**Tub – Tubby protein in Mus musculus**

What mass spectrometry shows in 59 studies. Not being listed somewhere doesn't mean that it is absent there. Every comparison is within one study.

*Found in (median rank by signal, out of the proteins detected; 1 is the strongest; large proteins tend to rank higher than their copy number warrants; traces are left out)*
* brainstem	no. 1600 of 3300 (1 study)
* retina	no. 2000 of 4500 (9 studies, middle half 1400 to 2400)
* neural retina	no. 2400 of 6200 (2 studies, 2200 to 2600)
* dentate gyrus	no. 2700 of 4700 (1 study)
* neuroblastoma tumor	no. 3700 of 8200 (2 studies, 3000 to 4400)
* primary neurons	no. 4100 of 9200 (1 study)
* hippocampus	no. 3300 of 6000 (10 studies, middle half 3200 to 3900)
* striatum	no. 3900 of 7800 (3 studies, 3500 to 5200)
* nucleus accumbens	no. 3500 of 5400 (1 study)
* cerebral cortex	no. 4100 of 6900 (4 studies, 3200 to 4800)
* midbrain	no. 3500 of 5100 (1 study)
* hippocampal neurons	no. 4500 of 8000 (1 study)
* cortical neurons	no. 4000 of 6200 (4 studies, 3400 to 4800)
* hypothalamus	no. 4500 of 7100 (2 studies, 4300 to 4600)
* brain	no. 4400 of 6900 (11 studies, middle half 4000 to 4900)
* prefrontal cortex	no. 4300 of 6200 (1 study)
* cerebellum	no. 4500 of 6600 (3 studies, 3800 to 4600)
* thalamus	no. 5300 of 8800 (1 study)

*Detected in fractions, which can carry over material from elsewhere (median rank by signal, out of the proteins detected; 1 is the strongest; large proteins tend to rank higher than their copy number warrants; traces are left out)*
* retina outer nuclear layer, outer nuclear layer	no. 770 of 3200 (1 study)
* retina photoreceptor segments, photoreceptor segments	no. 850 of 3000 (1 study)

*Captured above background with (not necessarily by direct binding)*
* anti-AP-2 alpha and control IgG immunoprecipitates from cerebellum of 8-week-old wild-type mice | AP-2 alpha immunoprecipitation vs control IgG immunoprecipitation | quantified only in AP-2 alpha IP (n=4)
* streptavidin pull-downs of APEX2-biotinylated proteins from the substantia nigra pars compacta of adult mice with Anxa1-Cre-targeted dopamine neurons | Anxa1-Cre APEX2 pull-down vs Cre-negative control, Lrrk2 G2019S vehicle | quantified only in G2019S vehicle (n=3)
* streptavidin pull-downs from ventral midbrain of adult mice with APEX2 expressed in dopaminergic neurons | APEX2 labeling vs APEX2-negative control | quantified only in VM APEX2 (n=4)

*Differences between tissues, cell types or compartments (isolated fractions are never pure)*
* Mus musculus | kidney vs brain | 6.6× lower (n=2)
* Mus musculus | liver vs brain | 6× lower (n=2)